Mus musculus Obsl1 Obscurin-like protein 1

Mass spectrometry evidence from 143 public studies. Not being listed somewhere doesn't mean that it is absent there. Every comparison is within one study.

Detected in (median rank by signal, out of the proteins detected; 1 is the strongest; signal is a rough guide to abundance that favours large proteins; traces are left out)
- diaphragm [#600 of 6100 (1 study)]
- MII oocytes [#650 of 5200 (2 studies, 530 to 770)]
- muscle stem cells [#850 of 6900 (1 study)]
- fibroblasts [#970 of 7900 (1 study)]
- somites [#960 of 7500 (1 study)]
- posterior presomitic mesoderm [#960 of 7400 (1 study)]
- anterior presomitic mesoderm [#1000 of 7500 (1 study)]
- C2C12 myotubes [#720 of 3700 (4 studies, 220 to 1200)]
- heart left ventricle [#780 of 4200 (3 studies, 710 to 1500)]
- embryo [#920 of 5700 (1 study)]
- cardiac outflow tract [#980 of 6200 (1 study)]
- head [#1100 of 5800 (1 study)]
- cardiomyocytes [#1000 of 3900 (2 studies, 930 to 1200)]
- embryo head [#1500 of 7400 (1 study)]
- ovary [#1500 of 6900 (2 studies, 1100 to 1900)]
- left atrium [#1400 of 5300 (2 studies, 1100 to 1800)]
- cortical astrocytes [#1700 of 6500 (1 study)]
- pancreatic epithelial cells [#1500 of 5400 (1 study)]
- primary myoblasts [#1600 of 5000 (2 studies, 1500 to 1600)]
- embryonic fibroblasts [#1800 of 6500 (15 studies, middle half 1600 to 2200)]
- right atrium [#1700 of 5500 (2 studies, 1200 to 2100)]
- NSC-34 cells [#1800 of 6300 (1 study)]
- late 2-cell embryo [#1700 of 5200 (2 studies, 470 to 3000)]
- neural stem cells [#2000 of 6500 (2 studies, 1700 to 2300)]
- B16-F10 cells [#2200 of 7400 (1 study)]
- CT26 cells [#1200 of 2100 (1 study)]
- heart [#1800 of 4500 (19 studies, middle half 1100 to 2200)]
- spinal cord neural stem cells [#2000 of 5400 (1 study)]
- tail tendon [#1300 of 2300 (1 study)]
- right ventricle [#2000 of 4900 (3 studies, 1400 to 2500)]
- skeletal muscle [#1900 of 4200 (6 studies, 540 to 3000)]
- kidney medullary cells [#1900 of 4200 (1 study)]
- left ventricle [#2100 of 4900 (4 studies, 1200 to 2900)]
- gastrocnemius muscle [#2000 of 4300 (2 studies, 1300 to 2700)]
- retinal progenitor cells [#2100 of 4700 (1 study)]
- spermatogonia [#2400 of 5900 (2 studies, 1700 to 3100)]
- C2C12 cells [#2600 of 7200 (1 study)]
- 3T3-L1 adipocytes [#1700 of 3000 (1 study)]
- tibialis anterior muscle [#1700 of 3000 (1 study)]
- muscle [#2000 of 3500 (1 study)]
- granulosa cells [#1900 of 3200 (1 study)]
- NIH-3T3 cells [#2600 of 5700 (5 studies, 2100 to 4100)]
- calvarial osteoblasts [#2400 of 4800 (1 study)]
- neocortex [#2500 of 5100 (1 study)]
- small cell lung cancer cells [#2600 of 5700 (1 study)]
- embryonic stem cells [#2800 of 6400 (8 studies, middle half 2300 to 4100)]
- pancreas [#3100 of 7900 (1 study)]
- tenocytes [#2800 of 6200 (1 study)]
- MEF cells [#2600 of 5100 (1 study)]
- mIMCD3 cells [#2700 of 5400 (1 study)]
- neuroblastoma tumor [#3400 of 8200 (2 studies, 2600 to 4200)]
- podocytes [#3200 of 7400 (1 study)]
- testis [#3700 of 8900 (2 studies, 3300 to 4000)]
- B16 cells [#2900 of 5600 (1 study)]
- skin fibroblasts [#3000 of 5400 (1 study)]
- MIN6 cells [#3700 of 8300 (1 study)]
- lung adenocarcinoma cells [#3000 of 5500 (1 study)]
- gastruloids [#3100 of 5500 (1 study)]
- thoracic aorta [#4000 of 7900 (1 study)]
- lung [#4200 of 8400 (5 studies, 3600 to 4900)]
- embryonic cerebral cortex [#3900 of 6200 (2 studies, 2900 to 4800)]
- kidney [#4100 of 7000 (2 studies, 3600 to 4600)]
- cancer-associated fibroblasts [#3800 of 5500 (1 study)]
- N9 microglia [#4100 of 6300 (1 study)]
- microglia [#4600 of 7000 (1 study)]
- sciatic nerve [#4800 of 7100 (2 studies, 4700 to 4900)]
- glomeruli [#6700 of 9700 (1 study)]

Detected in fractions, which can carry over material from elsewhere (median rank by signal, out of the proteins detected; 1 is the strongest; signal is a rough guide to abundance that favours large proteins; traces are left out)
- primary myoblasts, cytoplasm [#300 of 3800 (1 study)]
- heart, decellularized extracellular matrix [#330 of 2600 (1 study)]
- heart left ventricle, soluble fraction [#660 of 3800 (1 study)]
- embryonic stem cells, chromatin [#1400 of 7900 (1 study)]
- pancreas, soluble fraction [#1100 of 4000 (1 study)]

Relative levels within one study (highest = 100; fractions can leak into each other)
- brain 100, kidney 27, liver 12
- skeletal muscle 100, heart 97, subcutaneous white adipose tissue 26, lung 21, down to large intestine 15

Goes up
- 4 weeks vs 1 week of age — brain of C57BL/6J mice — 2.4x (n=9)
- CD3/CD28 activation for 48 h vs non-stimulated, empty vector — primary CD4+ T cells from mice transduced with an empty vector — quantified only in Control 48 h (n=4)
- DSS colitis day 10 vs healthy — decellularized extracellular matrix of colon from mice — 3.1x (n=5)
- Yamanaka factor induction (i4F-NES) vs control — cortex of E15.5 mouse embryos — 1.5x (n=4)
- 24 h of epiblast-like cell induction vs untreated — mouse embryonic stem cells (E14TG2a) differentiated towards epiblast-like cells — 2.5x (n=4)
- serum/LIF steady state vs 2iL ground state — mouse E14Tg2a embryonic stem cells — quantified only in SL steady state (n=3)
- epiblast-like stem cells (72 h) vs 2iL ground state — mouse E14Tg2a embryonic stem cells — quantified only in EpiLSC (n=3)
- 2iL to serum/LIF for 1 day vs 2iL — mouse E14Tg2a embryonic stem cells — quantified only in SL day 1 (n=3)
- PD0325901 only (CHIR99021 withdrawn) for 1 day vs 2iL — mouse E14Tg2a embryonic stem cells — 1.8x (n=3)
- wild-type LSD1 rescue vs Lsd1 knockout — mouse CCE embryonic stem cells — 1.4x (n=4)
- 72 h vs 0 h — mouse embryonic stem cell-derived gastruloids — 1.7x (n=3)
- 96 h vs 0 h — mouse embryonic stem cell-derived gastruloids — 1.9x (n=3)
- 120 h vs 0 h — mouse embryonic stem cell-derived gastruloids — 2.1x (n=3)
- Bud23 knockout (Mck-Cre) vs Cre-negative littermate control — hearts of 26-day-old Bud23 fl/fl mice — 1.7x (n=3)
- AAV wild-type Rbm20 vs PBS, in wild-type mice — hearts of mice — 1.4x (n=4)
- Rbm20-R636Q homozygous (DCM) vs wild type, both given PBS — hearts of mice — 1.5x (n=4)
- Alpk3 W1538X mutant (control AAV9) vs wild type — hearts of adult C57BL/6J mice — 1.6x (n=5)
- ethanol vs untreated, in wild-type cells — mouse kidney medullary (KM) cells — 2.4x (n=3)
- 4 weeks vs 1 week of age — liver of C57BL/6J mice — 3.7x (n=10)
- Neisseria OMVs (50 µg/mL, 24 h) vs PBS — mouse macrophages in culture — 1.6x (n=3)
- postnatal day 15 vs day 10 — oocytes isolated from mouse ovaries — quantified only in P15 (n=6)
- ERK inhibitor (24 h) vs DMSO — primary myoblasts isolated from mouse gastrocnemius muscle and expanded in culture — 5.6x (n=3)
- pathogenic Th2 (TSLP + anti-GITR) vs classical Th2 polarisation, in HDAC1 knockout cells — in vitro polarised CD4+ T cells from spleen and lymph nodes of mice — 2x (n=4)

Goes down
- day 3 vs day 0 of reprogramming, CYLD-deficient — mouse embryonic fibroblasts and early iPSC colonies during reprogramming with Yamanaka factors — 1.6x (n=3)
- Clpp knockout vs control, both with non-targeting siRNA — immortalized mouse embryonic fibroblasts — quantified only in control (n=3)
- Lonp1 siRNA knockdown (48 h) vs non-targeting siRNA — immortalized mouse embryonic fibroblasts — quantified only in control (n=3)
- Clpp knockout plus Lonp1 knockdown vs control — immortalized mouse embryonic fibroblasts — quantified only in control (n=3)
- XO vs XX wild type — female 1.8 XX mouse embryonic stem cells — 1.6x (n=6)
- 2i + LIF medium vs serum + LIF medium — 46C mouse embryonic stem cells — 2.4x (n=2)
- Lsd1 knockout vs wild type — mouse CCE embryonic stem cells — 1.5x (n=4)
- day 21 vs day 7 of osteogenic differentiation — matrix vesicles isolated from extracellular matrix of MC3T3-E1 mouse osteoblast cultures — 2.3x (n=3)
- Ndufs4 knockout vs non-targeting control — allograft tumors of mouse melanoma cells grown in C57BL/6 mice — 1.5x (n=4)
- E15.5 vs E14 — neocortex lysate of CD-1 mice — 2.2x (n=3)
- postnatal day 21 vs day 15 — oocytes isolated from mouse ovaries — quantified only in P15 (n=6)
- zygotene vs leptotene spermatocytes — sorted male germ cells from mouse testis — quantified only in Leptotene (n=3)

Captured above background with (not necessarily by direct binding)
- FLAG-C18ORF25 pull-down vs FLAG-GFP alone, basal state — anti-FLAG pull-downs from mouse C2C12 myotubes expressing FLAG-C18ORF25 vs anti-FLAG pull-downs from mouse C2C12 myotubes expressing FLAG-GFP — 6x (n=4)
- wild-type bait pull-down vs control pull-down — affinity pull-downs from cultured mouse cells — quantified only in wild-type bait (n=3)
- C15-TurboID proximity labeling vs 802-TurboID control — streptavidin pull-downs from mouse cells expressing ectromelia virus C15 protein constructs — quantified only in Turbo-C15 (n=5)
- IFT140 pull-down vs GFP control pull-down, in wild-type embryos — immunoprecipitates from E11.5 mouse embryos — 2.5x (n=6)
- IFT140 pull-down vs GFP control pull-down, in Wdr35 knockout embryos — immunoprecipitates from E11.5 mouse embryos — 2.3x (n=6)
- BIN1 isoform 1-TurboID vs cytosolic TurboID proximity labeling — streptavidin pull-downs of TurboID-biotinylated proteins from mouse N2a neuroblastoma cells stably expressing TurboID, labelled with 50 µM biotin for 30 min — 3.7x (n=3)

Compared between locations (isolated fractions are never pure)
- GFP-positive vs reporter-negative cells — FACS-sorted cells from mouse embryonic stem cell-derived gastruloids — 1.9x higher (n=3)
- RFP-positive vs reporter-negative cells — FACS-sorted cells from mouse embryonic stem cell-derived gastruloids — 1.9x higher (n=3)
- kidney vs brain — Mus musculus — 3.8x lower (n=2)
- liver vs brain — Mus musculus — 8.3x lower (n=2)

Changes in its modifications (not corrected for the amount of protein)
- S10 phosphorylation (D3YYU8): chronic insulin vs untreated, both insulin-stimulated — mouse 3T3-L1 adipocytes differentiated in culture — 1.9x lower (n=4)
- S1577 and/or S1579 phosphorylation (D3YYU8): TNF vs untreated, both insulin-stimulated — mouse 3T3-L1 adipocytes differentiated in culture — 2.3x lower (n=4)